Clostridioides difficile xynB – PTS system, xyloside-specific IIB component

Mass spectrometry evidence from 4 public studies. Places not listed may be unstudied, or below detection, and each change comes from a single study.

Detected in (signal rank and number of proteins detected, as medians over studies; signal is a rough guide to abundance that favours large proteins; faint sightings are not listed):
cultured cells: rank 460 of 1600 (3 studies, 340 to 980)
cultured cells (Clostridioides difficile with Agathobacter rectalis): rank 730 of 1700 (1 study)

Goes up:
spores of Clostridioides difficile 630 vs vegetative cells of Clostridioides difficile 630 grown in culture; spores vs vegetative cells: 2.2x (n=3)